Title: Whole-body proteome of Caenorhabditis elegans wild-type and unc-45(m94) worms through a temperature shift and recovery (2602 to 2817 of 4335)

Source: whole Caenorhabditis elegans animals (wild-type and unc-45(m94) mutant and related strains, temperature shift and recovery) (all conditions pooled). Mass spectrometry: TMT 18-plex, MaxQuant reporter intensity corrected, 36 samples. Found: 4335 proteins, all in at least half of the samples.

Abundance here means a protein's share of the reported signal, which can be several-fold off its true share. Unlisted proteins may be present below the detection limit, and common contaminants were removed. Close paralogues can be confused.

2602. CELE_R148.3 DUF2846 domain-containing protein [H2KZA5] | 32 ppm
2603. phip-1 Sex-regulated protein janus-B [P90861] | 32 ppm
2604. mrps-21 Mitochondrial Ribosomal Protein, Small [Q9GYI2] | 32 ppm
2605. mct-2 Major facilitator superfamily (MFS) profile domain-containing protein [Q9UAT3] | 32 ppm
2606. gob-1 Trehalose-phosphatase [Q9XTQ5] | 32 ppm
2607. rbx-1 RING-box protein 1 [Q23457] | 32 ppm
2608. rsp-4 Probable splicing factor, arginine/serine-rich 4 [Q09511] | 32 ppm
2609. klp-19 Kinesin-like protein klp-19 [O45935] | 32 ppm, seen in 24 of 36
2610. arrd-25 Arrestin C-terminal-like domain-containing protein [Q17624] | 32 ppm
2611. sec-31 WD_REPEATS_REGION domain-containing protein [G5EFY6] | 32 ppm
2612. nta-1 DeHydrogenases, Short chain [Q1EPL7] | 32 ppm
2613. C44B7.7 gamma-glutamylcyclotransferase [Q18596] | 32 ppm
2614. gba-4 Putative glucosylceramidase 4 [Q9UB00] | 32 ppm
2615. CELE_K01A2.5 AB hydrolase-1 domain-containing protein [Q9TZ58] | 32 ppm, seen in 24 of 36
2616. rsl-24D1 Probable ribosome biogenesis protein RLP24 [Q17606] | 32 ppm
2617. rnp-7 U1 small nuclear ribonucleoprotein 70 kDa [Q09584] | 32 ppm
2618. ntl-3 Not3 domain-containing protein [G5EFX8] | 32 ppm
2619. tatn-1 Tyrosine aminotransferase [Q93703] | 32 ppm
2620. mrps-18.c 28S ribosomal protein S18c, mitochondrial [Q22483] | 31 ppm
2621. moag-4 Modifier of protein aggregation 4 [Q9BKU8] | 31 ppm
2622. ccct-1 Coiled-coil and C2 domain-containing protein 1-like [Q9U2M8] | 31 ppm
2623. semi-1 Putative selenium-binding protein [Q21950] | 31 ppm
2624. ymel-1 ATP-dependent zinc metalloprotease YME1 homolog [P54813] | 31 ppm
2625. F58H1.3 Enolase-phosphatase E1 [Q21012] | 31 ppm
2626. pnn-1 Pinin/SDK/MemA protein domain-containing protein [Q95ZQ5] | 31 ppm
2627. bud-31 Protein BUD31 homolog [P34313] | 31 ppm
2628. oma-1 CCCH-type zinc finger protein oma-1 [G5EC86] | 31 ppm
2629. test-1 Thyroglobulin type-1 domain-containing protein [O44466] | 31 ppm
2630. CELE_F01G4.4 CNH domain-containing protein [Q19104] | 31 ppm
2631. CELE_F02D8.4 Peptidase M14 carboxypeptidase A domain-containing protein [G5EC96] | 31 ppm
2632. hsp-12.1 SHSP domain-containing protein [O01263] | 31 ppm
2633. CELE_Y59A8B.8 Gamma-soluble NSF attachment protein [Q9NEQ8] | 31 ppm
2634. sna-1 Small Nuclear RNA (snRNA) Associated protein [O45149] | 31 ppm
2635. gmap-2 GM2 Activator Protein family member [Q9U3R5] | 31 ppm, seen in 24 of 36
2636. cgr-1 CRAL-TRIO domain-containing protein [Q22824] | 31 ppm
2637. daf-16 Forkhead box protein O [O16850] | 31 ppm
2638. glh-2 ATP-dependent RNA helicase glh-2 [Q966L9] | 31 ppm
2639. scm-1 Secretory carrier-associated membrane protein [G5EED5] | 31 ppm
2640. mpc-2 Probable mitochondrial pyruvate carrier 2 [O01578] | 31 ppm
2641. vem-1 Protein vem-1 [Q7YZW5] | 31 ppm
2642. ZK686.2 Putative ATP-dependent RNA helicase ZK686.2 [P34668] | 31 ppm
2643. che-3 Cytoplasmic dynein 2 heavy chain 1 [Q19542] | 31 ppm
2644. lrp-2 EGF-like domain-containing protein [O01768] | 31 ppm
2645. cyc-1 Cytochrome c domain-containing protein [Q18853] | 30 ppm
2646. cpsf-1 Probable cleavage and polyadenylation specificity factor subunit 1 [Q9N4C2] | 30 ppm
2647. CELE_Y71F9AL.12 Increased recombination centers protein 6 [Q9N4I5] | 30 ppm
2648. CELE_Y57G11C.43 Protein KTI12 homolog [Q7YTI4] | 30 ppm
2649. smc-4 Structural maintenance of chromosomes protein 4 [Q20060] | 30 ppm
2650. smrd-1 SWI/SNF-related matrix-associated actin-dependent regulator of chromatin subfamily A containing DEAD/H box 1 homolog [G5EDG2] | 30 ppm
2651. urb-1 Nucleolar pre-ribosomal-associated protein 1 C-terminal domain-containing protein [O16515] | 30 ppm
2652. CELE_ZK973.9 SS18 N-terminal domain-containing protein [Q9N4L9] | 30 ppm, seen in 24 of 36
2653. Y48A6B.9 Enoyl-[acyl-carrier-protein] reductase, mitochondrial [Q9XXC8] | 30 ppm
2654. gop-2 GPN-loop GTPase 1 [P46577] | 30 ppm
2655. ppfr-4 Serine/threonine-protein phosphatase 4 regulatory subunit ppfr-4 [Q9N4E9] | 30 ppm
2656. tps-1 Alpha,alpha-trehalose-phosphate synthase [UDP-forming] 1 [Q7YZT6] | 30 ppm
2657. CELE_F55F8.2 ATP-dependent RNA helicase [P91340] | 30 ppm
2658. lect-2 Leukocyte cell-derived chemotaxin-2 homolog [Q21241] | 30 ppm
2659. y62h9a.3 Candidate secreted effector protein [Q9XWT5] | 30 ppm
2660. set-30 MYND-type domain-containing protein [Q23084] | 30 ppm
2661. T09A5.5 Uncharacterized protein T09A5.5 [P45965] | 30 ppm
2662. tag-196 Cathepsin F [O16454] | 30 ppm
2663. CELE_T04A11.1 Phenazine biosynthesis-like domain-containing protein [G5EG50] | 30 ppm
2664. let-363 Target of rapamycin homolog [Q95Q95] | 30 ppm
2665. mlt-8 Uncharacterized protein [O02106] | 30 ppm, seen in 24 of 36
2666. CELE_F26A1.1 Non-structural maintenance of chromosomes element 4 [Q19805] | 30 ppm
2667. smn-1 Survival motor neuron protein [G5EC16] | 30 ppm
2668. rsp-7 Probable splicing factor, arginine/serine-rich 7 [O01159] | 30 ppm
2669. let-355 RNA helicase [O01598] | 30 ppm
2670. CELE_F29C6.1 TCTP domain-containing protein [G5ECA2] | 30 ppm
2671. zyg-12 Zygote defective protein 12 [Q23529] | 30 ppm
2672. Y54E10A.11 E3 ubiquitin-protein ligase listerin [Q65XX2] | 30 ppm
2673. tag-250 Putative protein tag-250 [P34344] | 30 ppm
2674. trpp-6 Trafficking protein particle complex subunit 6B [Q9XU81] | 30 ppm
2675. Y71F9B.2 Phosphatidate cytidylyltransferase, mitochondrial [Q9N4G7] | 30 ppm
2676. rrp-8 Ribosomal RNA-processing protein 8 [O44410] | 30 ppm
2677. pkc-1 Protein kinase C-like 1B [P34885] | 30 ppm, seen in 24 of 36
2678. fdx-2 2Fe-2S ferredoxin-type domain-containing protein [Q9NA32] | 30 ppm
2679. asah-1 Acid ceramidase [O45686] | 30 ppm
2680. tag-123 Transmembrane 9 superfamily member [O17388] | 30 ppm
2681. C49H3.3 UPF0642 protein YBL028C [Q9GYQ6] | 30 ppm
2682. gst-6 Probable glutathione S-transferase 6 [P91252] | 30 ppm
2683. C10C5.3 Aminoacylase-1 [Q17898] | 30 ppm
2684. let-413 Protein Scribble homolog let-413 [O61967] | 30 ppm
2685. tag-96 Galactokinase [O01969] | 29 ppm
2686. crn-3 Exosome complex component 10 homolog [G5EBX6] | 29 ppm, seen in 24 of 36
2687. C05C8.7 mannose-6-phosphate isomerase [O16315] | 29 ppm
2688. clpf-1 Protein clpf-1 [P52874] | 29 ppm
2689. acbp-8 ACB domain-containing protein [Q9N4E7] | 29 ppm, seen in 24 of 36
2690. slrp-1 RRM domain-containing protein [Q18724] | 29 ppm, seen in 24 of 36
2691. rsa-2 Regulator of spindle assembly protein 2 [G5EFV3] | 29 ppm
2692. sap-49 Splicing factor 3B subunit 4 [Q09442] | 29 ppm
2693. syx-7 t-SNARE coiled-coil homology domain-containing protein [O62236] | 29 ppm
2694. CELE_K09G1.1 MARVEL domain-containing protein [Q9XVL1] | 29 ppm
2695. idpc-3 Intrinsically Disordered Protein, class C [Q5FC67] | 29 ppm
2696. coa-5 Cytochrome c oxidase assembly factor 5 [Q9XW18] | 29 ppm
2697. Y39A1A.21 ATP synthase subunit C lysine N-methyltransferase [Q9XX11] | 29 ppm
2698. sid-3 Tyrosine-protein kinase sid-3 [Q10925] | 29 ppm
2699. exos-9 Exosome complex component RRP45 [Q20128] | 29 ppm
2700. col-92 Nematode cuticle collagen N-terminal domain-containing protein [Q9XVG3] | 29 ppm
2701. CELE_F12F6.1 BEN domain-containing protein [G5EE62] | 29 ppm
2702. rpc-25 DNA-directed RNA polymerase III subunit RPC8 [Q23645] | 29 ppm
2703. 4D656 Endoplasmic reticulum transmembrane protein [G5EBI0] | 29 ppm
2704. ncbp-2 Nuclear cap-binding protein subunit 2 [Q93594] | 29 ppm
2705. atg-7 Ubiquitin-like modifier-activating enzyme ATG7 [G5EBK4] | 28 ppm
2706. tyms-1 Thymidylate synthase [Q9N588] | 28 ppm
2707. mek-1 Dual specificity mitogen-activated protein kinase kinase mek-1 [Q21307] | 28 ppm
2708. C29G2.6 Uncharacterized protein C29G2.6 [O16887] | 28 ppm
2709. C15F1.1 ShKT domain-containing protein [A0A2C9C2Z4] | 28 ppm
2710. rfl-1 NEDD8-activating enzyme E1 catalytic subunit [Q19360] | 28 ppm
2711. CELE_F09E10.7 DUF4440 domain-containing protein [A0A078BPG0] | 28 ppm, seen in 24 of 36
2712. gldi-2 EGF-like domain-containing protein [H2KZX4] | 28 ppm
2713. acox-1.2 Acyl-coenzyme A oxidase acox-1.2 [O62137] | 28 ppm
2714. npp-15 Nuclear pore complex protein 15 [P34343] | 28 ppm
2715. snpn-1 SNAPIN protein homolog [O44445] | 28 ppm
2716. usip-1 U6 snRNA-specific terminal uridylyltransferase [Q23652] | 28 ppm
2717. mbl-1 Muscleblind-like protein [Q94250] | 28 ppm, seen in 24 of 36
2718. fat-6 Delta(9)-fatty-acid desaturase fat-6 [G5EGN2] | 28 ppm
2719. spp-4 Saposin B-type domain-containing protein [Q22338] | 28 ppm
2720. glna-1 glutaminase [B0M0N9] | 28 ppm
2721. jmjc-1 Bifunctional lysine-specific demethylase and histidyl-hydroxylase NO66 [O01658] | 28 ppm
2722. mdt-17 Mediator of RNA polymerase II transcription subunit 17 [Q9NAL4] | 28 ppm
2723. R74.7 Putative tRNA (cytidine(32)/guanosine(34)-2'-O)-methyltransferase [Q22031] | 28 ppm
2724. ndrr-1 Protein NDRG3 [Q9U283] | 28 ppm
2725. trx-4 Thioredoxin [Q9TXY8] | 28 ppm
2726. cids-2 CID domain-containing protein [Q8I4J5] | 28 ppm
2727. cal-5 EF-hand domain-containing protein [Q18136] | 28 ppm, seen in 24 of 36
2728. CELE_D1086.17 TransThyretin-Related family domain [A4UVL1] | 28 ppm
2729. eif-2bbeta Translation initiation factor eIF2B subunit beta [Q9XWD5] | 28 ppm
2730. pabp-2 RRM domain-containing protein [Q93233] | 28 ppm
2731. col-124 Nematode cuticle collagen N-terminal domain-containing protein [Q9NAR3] | 27 ppm
2732. vps-26 Vacuolar protein sorting-associated protein 26 [O01258] | 27 ppm
2733. CELE_ZK105.1 T20D4.11-like domain-containing protein [Q965Z4] | 27 ppm
2734. F09G2.8 Probable phospholipase D F09G2.8 [O17405] | 27 ppm, seen in 24 of 36
2735. CELE_F54D5.4 DUF19 domain-containing protein [Q20770] | 27 ppm
2736. tli-1 CUE domain-containing protein [Q93565] | 27 ppm
2737. txt-17 Transcellular chaperone signaling (X)cross tissue [Q19616] | 27 ppm
2738. cmtr-1 Cap-specific mRNA (nucleoside-2'-O-)-methyltransferase 1 [Q9NAA5] | 27 ppm
2739. CELE_K09E4.3 Arginine-hydroxylase NDUFAF5, mitochondrial [Q9NAP7] | 27 ppm, seen in 24 of 36
2740. C52G5.2 THAP4-like heme-binding beta-barrel domain-containing protein [Q18793] | 27 ppm
2741. lmtr-2 Ragulator complex protein LAMTOR2 homolog [Q9N2U6] | 27 ppm
2742. CELE_K01H12.4 Breast cancer type 2 susceptibility protein homolog [Q21105] | 27 ppm, seen in 24 of 36
2743. CELE_Y71H2B.2 Phosphorylated adapter RNA export protein [Q9N4E8] | 27 ppm
2744. crn-2 Deoxyribonuclease TATDN1 [G5EG18] | 27 ppm
2745. ccdc-12 Coiled-coil domain-containing protein 12 [Q95XJ1] | 27 ppm
2746. CELE_W04E12.7 Nucleoside-diphosphate kinase [G5EE34] | 27 ppm
2747. nurf-1 Nucleosome-remodeling factor subunit NURF301-like [Q6BER5] | 27 ppm
2748. col-106 Nematode cuticle collagen N-terminal domain-containing protein [Q8MXT6] | 27 ppm
2749. pars-2 Probable proline--tRNA ligase, mitochondrial [O45869] | 27 ppm
2750. CELE_F20G2.3 CRAL-TRIO domain-containing protein [Q93546] | 27 ppm
2751. CELE_R02C2.7 DUF4440 domain-containing protein [Q7KPV8] | 27 ppm
2752. allo-1 Allophagy receptor allo-1 [Q9U389] | 27 ppm
2753. eif-2bdelta Translation initiation factor eIF2B subunit delta [G5EG28] | 27 ppm
2754. gst-42 Probable maleylacetoacetate isomerase [Q18938] | 27 ppm
2755. rrp-1 Ribosomal RNA processing protein 1 homolog [Q18674] | 27 ppm
2756. C08E8.4 NADAR domain-containing protein [G5EFJ3] | 27 ppm
2757. arl-8 ADP-ribosylation factor-like protein 8B [G5EDC6] | 26 ppm
2758. strl-1 Steroidogenic acute regulatory-like protein 1 [O17883] | 26 ppm
2759. pbo-1 EF-hand domain-containing protein [Q9N2Y1] | 26 ppm
2760. CELE_F17E9.4 TransThyretin-Related family domain [O61522] | 26 ppm
2761. cdc-42 Cell division control protein 42 homolog [Q05062] | 26 ppm
2762. soap-1 HEAT repeat-containing protein 5B [O01485] | 26 ppm
2763. crn-1 Flap endonuclease 1 [Q9N3T2] | 26 ppm
2764. puf-3 PUM-HD domain-containing protein [Q9U2G4] | 26 ppm
2765. C17G10.1 uS12 prolyl 3-hydroxylase [Q09973] | 26 ppm, seen in 24 of 36
2766. gck-4 Protein kinase domain-containing protein [O17566] | 26 ppm
2767. CELE_W09D10.4 Protein phosphatase [O18183] | 26 ppm
2768. CELE_F29A7.4 CB1 cannabinoid receptor-interacting protein 1 [O16206] | 26 ppm, seen in 24 of 36
2769. phat-7 ShKT domain-containing protein [O16226] | 26 ppm
2770. CELE_D1005.2 UTP--glucose-1-phosphate uridylyltransferase [Q18910] | 26 ppm
2771. CELE_F54D11.4 DEK_C domain-containing protein [A0A486WXG9] | 26 ppm
2772. ceh-38 Homeobox protein ceh-38 [A0A1X7RBK2] | 26 ppm
2773. sem-5 Sex muscle abnormal protein 5 [P29355] | 26 ppm
2774. C23G10.7 Probable tRNA (uracil-O(2)-)-methyltransferase [Q45EK7] | 26 ppm
2775. mrpl-40 Large ribosomal subunit protein mL40 [Q9TZ90] | 26 ppm
2776. 5N226 Alpha-2-macroglobulin RAP C-terminal domain-containing protein [G5EF26] | 26 ppm
2777. met-2 Histone-lysine N-methyltransferase met-2 [P34544] | 26 ppm
2778. ncx-2 Calx-beta domain-containing protein [H2KYP4] | 26 ppm
2779. metl-18 protein-histidine N-methyltransferase [Q21069] | 26 ppm
2780. C08F8.3 Uncharacterized protein [Q17829] | 26 ppm
2781. flp-33 FMRF-Like Peptide [Q86G91] | 26 ppm
2782. CELE_F54A3.2 TOG domain-containing protein [Q9N4J7] | 26 ppm
2783. ssp-10/ssp-19 Sperm-specific class P protein 10 [Q21289] | 26 ppm
2784. ech-8 Enoyl-CoA Hydratase [O17761] | 26 ppm
2785. usp-50 ubiquitinyl hydrolase 1 [G5EBW2] | 25 ppm
2786. efhd-1 EF-hand domain-containing protein [Q9U2A6] | 25 ppm
2787. CELE_R102.2 DUF4440 domain-containing protein [Q21888] | 25 ppm
2788. CELE_F15B9.8 Beta/gamma crystallin 'Greek key' domain-containing protein [Q9XVU5] | 25 ppm
2789. golg-5 Golgin-84 [P90970] | 25 ppm
2790. patr-1 Protein PAT1 homolog 1 [Q20374] | 25 ppm
2791. CELE_T20D3.6 HIG1 domain-containing protein [O01257] | 25 ppm
2792. spr-5 Lysine-specific histone demethylase 1 [Q9XWP6] | 25 ppm
2793. bmk-1 Kinesin-like protein [G5EGL7] | 25 ppm
2794. bca-2 Carbonic anhydrase [A0A0K3ARK9] | 25 ppm
2795. CELE_Y17G9B.5 Evolutionarily conserved signaling intermediate in Toll pathway, mitochondrial [Q9N580] | 25 ppm
2796. D2023.4 Thialysine N-epsilon-acetyltransferase [O17731] | 25 ppm
2797. cab-1 Protein cab-1 [Q93249] | 25 ppm
2798. C34E10.10 rRNA-processing protein UTP23 homolog [Q95QS4] | 25 ppm
2799. CELE_ZK662.2 DUF19 domain-containing protein [Q94406] | 25 ppm
2800. tag-343 RNA polymerase II-associated factor 1 homolog [Q1XFY2] | 25 ppm
2801. dnj-29 J domain-containing protein [Q9U1V9] | 25 ppm
2802. gba-1 Putative glucosylceramidase 1 [O16580] | 25 ppm
2803. pdhk-2 Probable [pyruvate dehydrogenase (acetyl-transferring)] kinase, mitochondrial [Q02332] | 25 ppm
2804. cdk-12 Cyclin-dependent kinase 12 [P46551] | 25 ppm
2805. coq-4 Ubiquinone biosynthesis protein coq-4, mitochondrial [P91428] | 25 ppm, seen in 24 of 36
2806. C09B9.7 Domain of unknown function WSN domain-containing protein [P90742] | 25 ppm
2807. C01B4.6 Aldose 1-epimerase [G5ECR6] | 24 ppm
2808. CELE_T22C1.1 UBR-type domain-containing protein [Q22662] | 24 ppm, seen in 24 of 36
2809. pugs-2 ShKT domain-containing protein [O45378] | 24 ppm, seen in 24 of 36
2810. egc-2 CCHC-type domain-containing protein [Q18244] | 24 ppm
2811. C10B5.3 Uncharacterized protein [O16319] | 24 ppm
2812. mfap-1 Microfibrillar-associated protein 1 [Q93712] | 24 ppm
2813. gst-43 maleylacetoacetate isomerase [Q9N4H6] | 24 ppm
2814. CELE_K07F5.15 Leydig cell tumor 10 kDa protein homolog [I7J4C6] | 24 ppm, seen in 24 of 36
2815. tag-153 NOT2/NOT3/NOT5 C-terminal domain-containing protein [H2L031] | 24 ppm
2816. CELE_F42F12.4 1,2-dihydroxy-3-keto-5-methylthiopentene dioxygenase [Q20340] | 24 ppm
2817. F42H10.3 LIM and SH3 domain protein F42H10.3 [P34416] | 24 ppm